Effect of heterozygous Xrp1 mutation on the proteome of RpS3 heterozygous Drosophila wing imaginal discs

The transcription factor Xrp1 is induced in cells heterozygous for ribosomal protein genes and drives their slow growth and loser status in cell competition. Wing imaginal discs from wandering third-instar larvae heterozygous for RpS3 and also for the loss-of-function Xrp1 allele M2-73 were compared with discs heterozygous for RpS3 alone. This asks which protein changes in ribosomal protein mutants depend on the full dose of Xrp1.

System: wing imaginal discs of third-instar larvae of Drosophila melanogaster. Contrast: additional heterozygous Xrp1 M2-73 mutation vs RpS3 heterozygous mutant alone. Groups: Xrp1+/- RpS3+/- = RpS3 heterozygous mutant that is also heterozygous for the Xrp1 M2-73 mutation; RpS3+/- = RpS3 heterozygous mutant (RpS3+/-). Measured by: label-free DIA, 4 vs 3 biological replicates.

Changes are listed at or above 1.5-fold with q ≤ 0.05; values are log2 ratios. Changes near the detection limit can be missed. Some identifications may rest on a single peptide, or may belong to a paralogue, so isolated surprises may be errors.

Of 5369 proteins tested, 9 were higher and 81 lower in “Xrp1+/- RpS3+/-” than in “RpS3+/-”.

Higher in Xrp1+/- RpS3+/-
unmet (Carnosine N-methyltransferase unmet) [Q9I7X6]: +1.8, 4/4 agree; Dmel\CG2641 (FI24305p1) [Q9VI00]: +1.2, 4/4 agree; krimp (Tudor domain-containing protein krimp) [A1ZAC4]: +1.0, 4/4 agree; CT12588 (FI21252p1) [Q9W0X9]: +0.9, 4/4 agree; Dmel\CG11737 (RE12402p) [Q9VHQ5]: +0.9, 4/4 agree; Hmgcl (hydroxymethylglutaryl-CoA lyase) [Q9VM58]: +0.8, 4/4 agree; Nep2 (Neprilysin-2) [A0A0B4K692]: +0.7, 4/4 agree; Tbcb (Tubulin-binding cofactor B) [A1ZBM2]: +0.7, 4/4 agree; Acox57D-p (Acyl-coenzyme A oxidase) [Q9W2G9]: +0.6, 4/4 agree.

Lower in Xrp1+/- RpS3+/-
AOX1 (Aldehyde oxidase 2) [Q9VF51]: -3.5, 4/4 agree; Arc1 (Activity-regulated cytoskeleton associated protein 1) [Q7K1U0]: -3.0, 4/4 agree; Dmel\CG15784 (IP13321p) [Q9W4C1]: -2.9, 4/4 agree; GstE6 (Glutathione S transferase E6) [A1ZB71]: -2.8, 4/4 agree; Cyp6d2 (Probable cytochrome P450 6d2) [Q9W223]: -2.8, 4/4 agree; Dmel\CG3397 (GH17980p) [Q9VGF1]: -2.6, 4/4 agree; Dmel\CG18547 (IP11040p) [Q9VGF3]: -2.6, 4/4 agree; MRP (Multidrug-Resistance like protein 1, isoform I) [Q7KTC0]: -2.4, 4/4 agree.
JhI-26 (Juvenile hormone-inducible protein 26) [Q7K0P0]: -2.3, 4/4 agree; Nt5b (5' nucleotidase B, isoform G) [Q9VWV5]: -2.1, 4/4 agree; Rdh1 (NADP-retinol dehydrogenase) [A1Z729]: -2.0, 4/4 agree; Ugt302K1 (UDP-glucuronosyltransferase) [Q9VGT5]: -1.8, 4/4 agree; GstE1 (GH14654p) [Q7KK90]: -1.7, 2/2 agree; Dmel\CG10916 (LD46221p) [Q7K1R6]: -1.7, 4/4 agree; Dmel\CG12929 (GEO10290p1) [A1Z7W3]: -1.6, 4/4 agree; Cyp6a2/Cyp6a20/Cyp6a23/… (Cytochrome P450 6a2) [P33270]: -1.6, 4/4 agree.
Arc2 (Activity-regulated cytoskeleton associated protein 2) [Q7JV70]: -1.6, 4/4 agree; amd/Ddc (3,4-dihydroxyphenylacetaldehyde synthase) [P18486]: -1.6, 4/4 agree; Cyp6a23/Cyp6a17/Cyp6a2/… (Probable cytochrome P450 6a23) [Q9V771]: -1.4, 4/4 agree; CG11005 (LD44221p) [Q8SX57]: -1.3, 4/4 agree; Ku80 (ATP-dependent DNA helicase II subunit 2) [Q9I7M8]: -1.3, 4/4 agree; scaf (Inactive serine protease scarface) [Q7K5M0]: -1.3, 4/4 agree; Irbp (ATP-dependent DNA helicase 2 subunit 1) [Q23976]: -1.2, 4/4 agree; Cyp6d4 (Probable cytochrome P450 6d4) [Q9VCW1]: -1.2, 4/4 agree.
Ugt302C1 (GM04645p) [Q9VGT3]: -1.2, 4/4 agree; Irbp18 (GEO08928p1) [Q9VTE8]: -1.2, 4/4 agree; Nep5 (Neprilysin 5, isoform D) [Q8IMQ2]: -1.2, 4/4 agree; puml (Pummelig, isoform A) [Q5U191]: -1.1, 4/4 agree; rad50 (DNA repair protein RAD50) [Q9W252]: -1.1, 4/4 agree; DNAlig3 (DNA ligase) [Q9VG84]: -1.1, 4/4 agree; spn-E (Probable ATP-dependent RNA helicase spindle-E) [Q9VF26]: -1.1, 4/4 agree; CHKov1 (CHK domain ov1) [Q107I8]: -1.1, 4/4 agree.
GstE7 (Glutathione S transferase E6) [A1ZB71]: -1.1, 4/4 agree; Dmel\CG2076 (RH72958p) [Q9VZ34]: -1.0, 4/4 agree; Nepl3 (LD31822p) [Q9VMU6]: -1.0, 4/4 agree; Mocs1 (Molybdenum cofactor biosynthesis protein 1) [Q8IQF1]: -1.0, 4/4 agree; Xpc (DNA repair protein complementing XP-C cells homolog) [Q24595]: -1.0, 4/4 agree; Dmel\CG18596 (LP02352p) [Q9VD22]: -1.0, 4/4 agree; Tep4 (Thioester-containing protein 4, isoform C) [M9PDR0]: -0.9, 4/4 agree; mre11 (Double-strand break repair protein) [Q9XYZ4]: -0.9, 4/4 agree.
CG7457 (Tonsoku-like protein) [Q9VSA4]: -0.9, 4/4 agree; wus (DnaJ homolog subfamily C member 22) [Q9VX95]: -0.9, 4/4 agree; Dmel\CG11710 (Uncharacterized protein, isoform B) [Q9VRA1]: -0.9, 4/4 agree; Tdp1 (Tyrosyl-DNA phosphodiesterase 1) [Q9VQM4]: -0.9, 4/4 agree; Shawn (Solute carrier family 25 protein Shawn) [Q9VWG0]: -0.8, 4/4 agree; Dme_CG7627 (Multidrug resistance protein 5, isoform E) [A0A0B4KGI0]: -0.8, 4/4 agree; Dmel\CG12171 (Ketoreductase domain-containing protein) [Q8IPP8]: -0.8, 4/4 agree; Nubp2 (Cytosolic Fe-S cluster assembly factor Nubp2 homolog) [Q9VPD2]: -0.8, 4/4 agree.
ref(2)P (Protein ref(2)P) [P14199]: -0.8, 4/4 agree; Cht5 (Chitinase 5) [Q9VFR3]: -0.8, 4/4 agree; Dif (Dorsal-related immunity factor Dif) [P98149]: -0.8, 4/4 agree; RPA3 (GEO08380p1) [Q9VYW3]: -0.8, 4/4 agree; CalpB/CalpA/CalpC (Calpain-B) [Q9VT65]: -0.8, 4/4 agree; obe (Obelus) [Q9VF56]: -0.8, 4/4 agree; Ate1 (Arginyl-tRNA--protein transferase 1) [O96539]: -0.8, 4/4 agree; sturkopf (Lipid droplet-associated hydrolase) [Q9W0H3]: -0.7, 4/4 agree.
CG10162 (Tr-type G domain-containing protein) [Q9VV61]: -0.7, 4/4 agree; eIF6 (Eukaryotic translation initiation factor 6) [P56538]: -0.7, 4/4 agree; PolG1 (DNA polymerase subunit gamma-1, mitochondrial) [Q27607]: -0.7, 4/4 agree; bcn92 (LYR motif-containing protein 4 homolog) [O46098]: -0.7, 4/4 agree; l(2)SH0834 (FI06463p) [Q9VKZ9]: -0.7, 4/4 agree; Dmel\CG2701 (EG:95B7.9 protein) [O76912]: -0.7, 4/4 agree; Nfs1 (Cysteine desulfurase, mitochondrial) [Q9VKD3]: -0.7, 4/4 agree; RPA1 (Replication protein A 70 kDa DNA-binding subunit) [Q24492]: -0.7, 4/4 agree.
Prp4k (Serine/threonine-protein kinase PRP4 homolog) [X2JAG8]: -0.7, 4/4 agree; Dmel\CG5126 (LD42035p) [Q9VPY7]: -0.7, 4/4 agree; Gclc (Glutamate--cysteine ligase) [Q9W3K5]: -0.7, 4/4 agree; Dmel\CG8060 (BTB domain-containing protein) [A1ZAE2]: -0.7, 4/4 agree; feo (Structural maintenance of chromosomes protein) [Q9VZ62]: -0.6, 4/4 agree; RtcB (RNA-splicing ligase RtcB homolog) [Q9VIW7]: -0.6, 4/4 agree; Dmel\CG9945 (DDB1- and CUL4-associated factor 11 homolog) [Q7JYQ4]: -0.6, 4/4 agree; Dmel\CG30100 (AT22563p2) [A1ZAD7]: -0.6, 4/4 agree.
mal (Molybdenum cofactor sulfurase) [Q9VRA2]: -0.6, 4/4 agree; Afg3l2 (AFG3 like matrix AAA peptidase subunit 2, isoform A) [Q8T4G5]: -0.6, 4/4 agree; nxf2 (Nuclear RNA export factor 2) [Q9VV73]: -0.6, 4/4 agree; RPA2 (CG9273 protein) [Q9VIH1]: -0.6, 4/4 agree; scb (Integrin alpha-PS3) [O44386]: -0.6, 4/4 agree; CG13886 (LD06737p1) [Q9W0M6]: -0.6, 4/4 agree; dmt (Protein dalmatian) [Q9VH89]: -0.6, 4/4 agree; Clbn (Ribosome quality control complex subunit NEMF homolog) [Q9VBX1]: -0.6, 4/4 agree.
Panx (Protein panoramix) [Q9W2H9]: -0.6, 4/4 agree.

Many of the proteins that fall are ones strongly induced in RpS3 heterozygous discs, including AOX1, Arc1, GstE6, Irbp18, Ku80 and several cytochromes P450 and UDP-glucuronosyltransferases. DNA repair proteins Xpc and RPA1 are also lower.